Rattus norvegicus Fzd7, Frizzled class receptor 7

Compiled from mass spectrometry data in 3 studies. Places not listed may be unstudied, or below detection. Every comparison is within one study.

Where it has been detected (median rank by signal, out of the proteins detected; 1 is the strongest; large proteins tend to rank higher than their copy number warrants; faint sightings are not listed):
- prostate: no. 1100 of 3900 (1 study)
- bone marrow mesenchymal stromal cells: no. 1700 of 7300 (1 study)
- submandibular gland: no. 3100 of 4700 (1 study)